# NFU1 iron-sulfur cluster scaffold homolog, mitochondrial (NFU1), Gallus gallus

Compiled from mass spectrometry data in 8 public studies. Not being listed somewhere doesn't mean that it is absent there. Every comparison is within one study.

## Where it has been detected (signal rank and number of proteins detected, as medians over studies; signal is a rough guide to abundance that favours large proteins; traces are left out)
• midbrain — rank 1500 of 5800 (1 study)
• DT40 cells — rank 1800 of 5100 (2 studies, 1300 to 2300)
• bursa of Fabricius (Gallus gallus with Reticuloendotheliosis virus) — rank 2600 of 5600 (1 study)
• chondrogenic micromass culture — rank 2800 of 5900 (1 study)
• brain — rank 3300 of 6300 (1 study)
• liver — rank 3300 of 5300 (1 study)

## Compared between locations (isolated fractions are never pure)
• Gallus gallus embryo cells | migrasomes (trypsin) vs cell body | 2.3× higher (n=2)